Nucleoid-associated protein PA1533 (PA1533), Pseudomonas aeruginosa

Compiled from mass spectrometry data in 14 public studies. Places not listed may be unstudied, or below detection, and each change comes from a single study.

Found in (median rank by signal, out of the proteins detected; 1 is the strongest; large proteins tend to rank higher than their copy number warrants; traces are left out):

- cultured cells (Pseudomonas aeruginosa with Pseudomonas phage phiKZ): no. 380 of 3300 (1 study)
- cultured cells: no. 690 of 2800 (10 studies, middle half 470 to 1400)
- intracellular in epithelial cells (Pseudomonas aeruginosa with Homo sapiens): no. 2200 of 4200 (1 study)
- cultured cells (Pseudomonas aeruginosa with Pseudomonas phage WCHPA-P1): no. 2200 of 3400 (1 study)

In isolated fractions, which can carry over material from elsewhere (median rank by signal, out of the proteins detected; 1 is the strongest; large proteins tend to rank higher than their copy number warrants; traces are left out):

- cultured cells, soluble fraction: no. 370 of 2200 (1 study)
- cultured cells, membranes: no. 690 of 3600 (1 study)

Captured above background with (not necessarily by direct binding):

- DXPS-ABP 1 adduct pull-down vs biotin control, in pull-downs from Pseudomonas aeruginosa PAO1 lysate with immobilized DXPS-ABP 1 adducts: 2.5-fold (n=3, technical repeats)